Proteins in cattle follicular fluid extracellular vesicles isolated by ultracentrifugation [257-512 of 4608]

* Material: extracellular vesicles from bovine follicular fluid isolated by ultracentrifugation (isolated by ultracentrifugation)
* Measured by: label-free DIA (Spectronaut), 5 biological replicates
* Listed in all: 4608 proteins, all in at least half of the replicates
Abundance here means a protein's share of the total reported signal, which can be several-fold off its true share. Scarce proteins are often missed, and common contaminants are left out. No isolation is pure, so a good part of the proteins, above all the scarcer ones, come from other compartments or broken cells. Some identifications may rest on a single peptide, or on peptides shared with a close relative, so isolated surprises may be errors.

| Gene name | Description | Amount (%) |
| --- | --- | --- |
| DES | Desmin | 0.03 |
| MAN2C1 | alpha-mannosidase | 0.03 |
| PDIA3 | Protein disulfide-isomerase | 0.03 |
| AZGP1 | Alpha-2-glycoprotein 1, zinc-binding | 0.03 |
| ARF3 | peptidylprolyl isomerase | 0.03 |
| FLNA | Filamin A | 0.03 |
| F13B | Coagulation factor XIII B chain | 0.03 |
| SCUBE3 | Signal peptide, CUB domain and EGF like domain containing 3 | 0.03 |
| ENO1 | phosphopyruvate hydratase | 0.03 |
| THBS2 | Thrombospondin 2 | 0.03 |
| CD59 | CD59 molecule (CD59 blood group) | 0.029 |
| RPL10 | Ribosomal protein L10 | 0.029 |
| RPL3 | Ribosomal protein L3 | 0.029 |
| H1-10 | Histone H1x | 0.029 |
| DHX9 | RNA helicase | 0.028 |
| A0A4W2G8F1 | Ig-like domain-containing protein | 0.028 |
| C1QC | Complement C1q C chain | 0.028 |
| VWA1 | von Willebrand factor A domain containing 1 | 0.028 |
| GPI | Glucose-6-phosphate isomerase | 0.028 |
| UBAC2 | UBA domain containing 2 | 0.028 |
| PSMD3 | Proteasome 26S subunit, non-ATPase 3 | 0.028 |
| PREP | Prolyl endopeptidase | 0.028 |
| CPN2 | Carboxypeptidase N subunit 2 | 0.028 |
| FAU | FAU ubiquitin like and ribosomal protein S30 fusion | 0.028 |
| PRDX6 | Peroxiredoxin-6 | 0.028 |
| TLN1 | Talin 1 | 0.028 |
| A0A4W2GES1 | RRM domain-containing protein | 0.028 |
| DNPEP | Aspartyl aminopeptidase | 0.027 |
| FETUB | Fetuin B | 0.027 |
| PABPC4 | Polyadenylate-binding protein | 0.027 |
| ITGA6 | Integrin subunit alpha 6 | 0.027 |
| RPS25 | 40S ribosomal protein S25 | 0.027 |
| EIF4A2 | ATP-dependent RNA helicase | 0.027 |
| DPYSL2 | Dihydropyrimidinase like 2 | 0.027 |
| HNRNPM | Heterogeneous nuclear ribonucleoprotein M | 0.027 |
| PPIA | Peptidyl-prolyl cis-trans isomerase | 0.026 |
| SLC12A4 | Solute carrier family 12 member 4 | 0.026 |
| EPRS1 | Glutamyl-prolyl-tRNA synthetase 1 | 0.026 |
| ITGB1 | Integrin beta | 0.026 |
| PSMC6 | Proteasome 26S subunit, ATPase 6 | 0.026 |
| RTCB | RNA-splicing ligase RtcB homolog | 0.026 |
| PFN2 | Profilin | 0.026 |
| RPL31 | Large ribosomal subunit protein eL31 | 0.025 |
| CD81 | Tetraspanin | 0.025 |
| ACLY | ATP-citrate synthase | 0.025 |
| PCOLCE | Procollagen C-endopeptidase enhancer | 0.025 |
| RPL28 | Large ribosomal subunit protein eL28 | 0.025 |
| CEMIP2 | hyaluronoglucosaminidase | 0.025 |
| RPS5 | Ribosomal protein S5 | 0.025 |
| RPS9 | Small ribosomal subunit protein uS4 | 0.025 |
| GCLC | Glutamate--cysteine ligase | 0.024 |
| APOH | Beta-2-glycoprotein 1 | 0.024 |
| A0A4W2G7S8 | Heat shock protein family A (Hsp70) member 1B | 0.024 |
| DYNC1LI1 | Dynein light intermediate chain | 0.024 |
| FLNC | Filamin C | 0.024 |
| LOC113891342 | Histone H2A | 0.024 |
| DDX1 | ATP-dependent RNA helicase | 0.024 |
| ANXA5 | Annexin | 0.024 |
| LOC113879928 | Serpin A3-8 | 0.024 |
| ITIH3 | Inter-alpha-trypsin inhibitor heavy chain 3 | 0.023 |
| COPB2 | Coatomer subunit beta' | 0.023 |
| CCT5 | T-complex protein 1 subunit epsilon | 0.023 |
| PSMB6 | proteasome endopeptidase complex | 0.023 |
| COPB1 | Coatomer subunit beta | 0.023 |
| PSMB3 | Proteasome subunit beta | 0.023 |
| CCDC191 | Coiled-coil domain containing 191 | 0.023 |
| GSTM3 | Glutathione S-transferase | 0.023 |
| CAPZA1 | F-actin-capping protein subunit alpha | 0.023 |
| RTN4 | Reticulon | 0.023 |
| PSMB1 | Proteasome subunit beta | 0.022 |
| LOC113880992 | 60S ribosomal protein L32 | 0.022 |
| SEC31A | SEC31 homolog A, COPII coat complex component | 0.022 |
| PSMD5 | 26S proteasome non-ATPase regulatory subunit 5 | 0.022 |
| LOC113892834 | Apolipoprotein F-like | 0.022 |
| PRDX4 | Peroxiredoxin 4 | 0.022 |
| LOC113895050 | Inhibitor of carbonic anhydrase-like | 0.022 |
| ANG | Ribonuclease 4 | 0.022 |
| RPS17 | Small ribosomal subunit protein eS17 | 0.022 |
| YWHAZ | Tyrosine 3-monooxygenase/tryptophan 5-monooxygenase activation protein zeta | 0.022 |
| TRIM28 | Tripartite motif containing 28 | 0.022 |
| CAND1 | Cullin associated and neddylation dissociated 1 | 0.022 |
| LRP1 | LDL receptor related protein 1 | 0.021 |
| PSMC4 | Proteasome 26S subunit, ATPase 4 | 0.021 |
| INHBA | Inhibin beta A chain | 0.021 |
| CFHR5 | Complement factor H-related protein 5-like | 0.021 |
| FTL | Ferritin | 0.021 |
| ZNF207 | Zinc finger protein 207 | 0.021 |
| PON1 | Paraoxonase | 0.021 |
| F9 | Coagulation factor IX | 0.021 |
| CFL1 | Cofilin 1 | 0.021 |
| HSPA4 | Heat shock 70 kDa protein 4 | 0.021 |
| RPL9 | Large ribosomal subunit protein uL6 | 0.021 |
| A0A4W2I692 | C-C motif chemokine | 0.021 |
| PSMA4 | Proteasome subunit alpha type | 0.021 |
| BRD9 | Bromodomain containing 9 | 0.021 |
| POSTN | Periostin | 0.021 |
| IL1RAP | Interleukin 1 receptor accessory protein | 0.021 |
| PPIB | Peptidyl-prolyl cis-trans isomerase | 0.02 |
| RPLP2 | Large ribosomal subunit protein P2 | 0.02 |
| PSMD13 | 26S proteasome non-ATPase regulatory subunit 13 | 0.02 |
| HGFAC | HGF activator | 0.02 |
| LOC113883034 | Myosin regulatory light polypeptide 9 | 0.02 |
| PRDX1 | Peroxiredoxin-1 | 0.02 |
| WDR37 | WD repeat domain 37 | 0.02 |
| CFP | Complement factor properdin | 0.02 |
| RARRES2 | Retinoic acid receptor responder protein 2 | 0.019 |
| PSMB2 | Proteasome subunit beta | 0.019 |
| AP2B1 | AP complex subunit beta | 0.019 |
| RPL21 | 60S ribosomal protein L21 | 0.019 |
| SFPQ | Splicing factor proline and glutamine rich | 0.019 |
| VAMP3 | Calmodulin binding transcription activator 1 | 0.019 |
| UBR4 | Ubiquitin protein ligase E3 component n-recognin 4 | 0.019 |
| PSMC5 | Proteasome 26S subunit, ATPase 5 | 0.019 |
| A0A4W2F5V2 | Sushi domain-containing protein | 0.019 |
| A0A4W2FNP5 | Ig-like domain-containing protein | 0.019 |
| LGALS1 | Galectin | 0.019 |
| CCT7 | T-complex protein 1 subunit eta | 0.019 |
| RPL35 | Large ribosomal subunit protein uL29 | 0.019 |
| BAZ1A | Bromodomain adjacent to zinc finger domain 1A | 0.019 |
| MAEA | RING-type E3 ubiquitin transferase | 0.019 |
| RPS19 | Small ribosomal subunit protein eS19 | 0.018 |
| SRSF3 | Serine and arginine rich splicing factor 3 | 0.018 |
| UBA1 | E1 ubiquitin-activating enzyme | 0.018 |
| ARCN1 | Coatomer subunit delta | 0.018 |
| FBL | Fibrillarin | 0.018 |
| PSMD8 | 26S proteasome non-ATPase regulatory subunit 8 | 0.018 |
| EIF3A | Eukaryotic translation initiation factor 3 subunit A | 0.018 |
| ZNF774 | IQ motif containing GTPase activating protein 1 | 0.018 |
| PSMD12 | Proteasome 26S subunit, non-ATPase 12 | 0.018 |
| A0A4W2CKX2 | Ig-like domain-containing protein | 0.018 |
| PSMA2 | Proteasome subunit alpha type | 0.018 |
| EPHX2 | Epoxide hydrolase 2 | 0.018 |
| A0A4W2F2K6 | Ig-like domain-containing protein | 0.018 |
| CPD | Carboxypeptidase D | 0.018 |
| APEX1 | DNA-(apurinic or apyrimidinic site) endonuclease | 0.017 |
| PSMD14 | Proteasome 26S subunit, non-ATPase 14 | 0.017 |
| PABPC1 | Poly(A) binding protein cytoplasmic 1 | 0.017 |
| DDX17 | RNA helicase | 0.017 |
| INHBB | Inhibin beta B chain | 0.017 |
| PLTP | Phospholipid transfer protein | 0.017 |
| CCT6A | Chaperonin containing TCP1 subunit 6A | 0.017 |
| LOC113883341 | Eukaryotic translation initiation factor 3 subunit C | 0.017 |
| CDC42 | Cell division control protein 42 homolog | 0.017 |
| BPI | Lipopolysaccharide-binding protein | 0.017 |
| PRKAR2B | Protein kinase cAMP-dependent type II regulatory subunit beta | 0.017 |
| HNRNPH1 | Heterogeneous nuclear ribonucleoprotein H1 | 0.017 |
| PLOD1 | procollagen-lysine 5-dioxygenase | 0.017 |
| KPNB1 | Karyopherin subunit beta 1 | 0.017 |
| PYCR3 | Pyrroline-5-carboxylate reductase | 0.017 |
| RPS3A | Small ribosomal subunit protein eS1 | 0.016 |
| EMID1 | EMI domain containing 1 | 0.016 |
| PSMB5 | Proteasome subunit beta | 0.016 |
| SMCHD1 | Structural maintenance of chromosomes flexible hinge domain containing 1 | 0.016 |
| LOC113897313 | Disintegrin and metalloproteinase domain-containing protein 28-like | 0.016 |
| MYH9 | Myosin heavy chain 9 | 0.016 |
| EEF1B2 | Elongation factor 1-beta | 0.016 |
| GMPS | GMP synthase (glutamine-hydrolyzing) | 0.016 |
| ST13 | ST13 Hsp70 interacting protein | 0.016 |
| RPL23 | Large ribosomal subunit protein uL14 | 0.016 |
| HNRNPUL2 | Heterogeneous nuclear ribonucleoprotein U like 2 | 0.016 |
| SYNCRIP | Synaptotagmin binding cytoplasmic RNA interacting protein | 0.016 |
| PCDHB4 | Protocadherin beta 4 | 0.016 |
| GNB2 | G protein subunit beta 2 | 0.016 |
| A0A4W2FKH6 | Ig-like domain-containing protein | 0.016 |
| PSMB4 | Proteasome subunit beta | 0.016 |
| PPARD | Peroxisome proliferator activated receptor delta | 0.016 |
| HSPA5 | 78 kDa glucose-regulated protein | 0.016 |
| LOC113896959 | Elongation factor 1-gamma | 0.016 |
| IARS1 | isoleucine--tRNA ligase | 0.016 |
| RAC1 | Rac family small GTPase 1 | 0.016 |
| RAB2A | RAB2A, member RAS oncogene family | 0.016 |
| A0A4W2I4E8 | Ig-like domain-containing protein | 0.015 |
| ADRM1 | Adhesion regulating molecule 1 | 0.015 |
| GANAB | Glucosidase II alpha subunit | 0.015 |
| FKBP9 | peptidylprolyl isomerase | 0.015 |
| CAPZA2 | F-actin-capping protein subunit alpha | 0.015 |
| SLC29A1 | Solute carrier family 29 member 1 (Augustine blood group) | 0.015 |
| PLP2 | Proteolipid protein 2 | 0.015 |
| EIF3B | Eukaryotic translation initiation factor 3 subunit B | 0.015 |
| AP1B1 | AP complex subunit beta | 0.015 |
| LOC113903101 | 60S ribosomal protein L26-like | 0.015 |
| USP9X | ubiquitinyl hydrolase 1 | 0.015 |
| LOC113883300 | Hemoglobin subunit alpha | 0.015 |
| FTH1 | Ferritin | 0.015 |
| ERH | Enhancer of rudimentary homolog | 0.015 |
| SND1 | Staphylococcal nuclease domain-containing protein | 0.015 |
| FARSA | Phenylalanine--tRNA ligase alpha subunit | 0.015 |
| C1R | Complement C1r | 0.015 |
| APOF | Apolipoprotein F | 0.015 |
| DYNLRB1 | Dynein light chain roadblock | 0.015 |
| MAL2 | Mal, T cell differentiation protein 2 | 0.015 |
| H2BC11 | Histone H2B | 0.015 |
| COL6A1 | Collagen type VI alpha 1 chain | 0.015 |
| RYR1 | Ryanodine receptor 1 | 0.015 |
| ARPC4 | Actin-related protein 2/3 complex subunit 4 | 0.015 |
| DYNC1LI2 | Dynein light intermediate chain | 0.015 |
| GPC1 | Glypican 1 | 0.015 |
| PTGES3 | Prostaglandin E synthase 3 | 0.015 |
| RAB5C | RAB5C, member RAS oncogene family | 0.015 |
| VNN1 | Pantetheinase | 0.015 |
| DARS1 | Aspartate--tRNA ligase, cytoplasmic | 0.015 |
| PLEK | Pleckstrin | 0.015 |
| UCKL1 | Uridine-cytidine kinase | 0.014 |
| A0A4W2FYQ1 | 40S ribosomal protein S26 | 0.014 |
| LOC113889505 | glutathione transferase | 0.014 |
| MASP2 | Mannan binding lectin serine peptidase 2 | 0.014 |
| DDX39A | RNA helicase | 0.014 |
| ESD | S-formylglutathione hydrolase | 0.014 |
| MST1 | Macrophage stimulating 1 | 0.014 |
| B4GALT4 | Beta-1,4-galactosyltransferase | 0.014 |
| PSMC1 | Proteasome 26S subunit, ATPase 1 | 0.014 |
| PRPS2 | ribose-phosphate diphosphokinase | 0.014 |
| RECK | Reversion inducing cysteine rich protein with kazal motifs | 0.014 |
| ELOB | Elongin B | 0.014 |
| DAG1 | Dystroglycan 1 | 0.014 |
| SPP2 | Secreted phosphoprotein 24 | 0.014 |
| VARS1 | Valine--tRNA ligase | 0.014 |
| RPL22 | Ribosomal protein L22 | 0.014 |
| KLKB1 | Kallikrein B1 | 0.014 |
| EDIL3 | EGF like repeats and discoidin domains 3 | 0.014 |
| LOC113889547 | Alpha-amylase | 0.014 |
| LAMP2 | Lysosomal associated membrane protein 2 | 0.014 |
| NARS1 | asparagine--tRNA ligase | 0.014 |
| MATR3 | Matrin 3 | 0.014 |
| ALDH9A1 | Aldehyde dehydrogenase 9 family member A1 | 0.014 |
| TNPO1 | Transportin 1 | 0.014 |
| HMCN1 | Hemicentin 1 | 0.014 |
| AP2A2 | AP-2 complex subunit alpha | 0.014 |
| LOC113892995 | Glyceraldehyde-3-phosphate dehydrogenase-like | 0.014 |
| MAN1A1 | alpha-1,2-Mannosidase | 0.014 |
| PXDN | Peroxidasin | 0.013 |
| CYFIP1 | Cytoplasmic FMR1-interacting protein | 0.013 |
| PROS1 | Protein S | 0.013 |
| LOC113876645 | Haptoglobin | 0.013 |
| CTDP1 | RNA polymerase II subunit A C-terminal domain phosphatase | 0.013 |
| PSMD2 | 26S proteasome non-ATPase regulatory subunit 2 | 0.013 |
| GALK1 | Galactokinase 1 | 0.013 |
| RPL34 | Large ribosomal subunit protein eL34 | 0.013 |
| PRPF19 | Pre-mRNA-processing factor 19 | 0.013 |
| YWHAB | Tyrosine 3-monooxygenase/tryptophan 5-monooxygenase activation protein beta | 0.013 |
| S100A11 | Protein S100 | 0.013 |
| ANGPT4 | Angiopoietin 4 | 0.013 |
| APOM | Apolipoprotein M | 0.013 |
| SRSF7 | Serine and arginine rich splicing factor 7 | 0.013 |
| HS6ST2 | Heparan-sulfate 6-O-sulfotransferase | 0.013 |
| EML4 | EMAP like 4 | 0.013 |
| RAB7A | RAB7A, member RAS oncogene family | 0.013 |
| EIF3I | Eukaryotic translation initiation factor 3 subunit I | 0.013 |
| LARS1 | leucine--tRNA ligase | 0.013 |
| EIF3F | Eukaryotic translation initiation factor 3 subunit F | 0.013 |
| ELAVL1 | ELAV-like protein | 0.013 |
| DPYSL3 | Dihydropyrimidinase like 3 | 0.013 |
| F10 | Coagulation factor X | 0.013 |
| NPNT | Nephronectin | 0.013 |
| LOC113894447 | Uncharacterized LOC113894447 | 0.013 |
| HP1BP3 | Heterochromatin protein 1 binding protein 3 | 0.013 |